**DUF1015 domain-containing protein (BT_1151) in Bacteroides thetaiotaomicron [Q8A8L6]**

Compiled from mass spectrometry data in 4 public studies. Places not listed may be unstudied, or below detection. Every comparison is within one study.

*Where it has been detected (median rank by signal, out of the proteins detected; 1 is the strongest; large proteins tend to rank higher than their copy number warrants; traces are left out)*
- cultured cells [rank 290 of 1900 (4 studies, 220 to 840)]
- cultured cells (Bacteroides thetaiotaomicron with Agathobacter rectalis) [rank 890 of 2000 (1 study)]

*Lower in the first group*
- whole cells of Bacteroides thetaiotaomicron VPI-5482 | BT1221 (G6PDH) deletion vs wild type | 1.9× (n=6)